**CTHT_0012740, ATP-dependent RNA helicase SUB2, Chaetomium thermophilum**

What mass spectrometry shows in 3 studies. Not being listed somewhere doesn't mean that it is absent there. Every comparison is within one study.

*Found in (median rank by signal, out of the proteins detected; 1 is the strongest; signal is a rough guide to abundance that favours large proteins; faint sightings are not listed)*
mycelium; rank 200 of 3700 (1 study)
cultured cells; rank 420 of 5000 (1 study)

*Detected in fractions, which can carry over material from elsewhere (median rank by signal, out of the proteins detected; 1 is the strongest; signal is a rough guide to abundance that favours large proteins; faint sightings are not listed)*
cultured cells, high-molecular-weight SEC fractions; rank 610 of 3000 (1 study)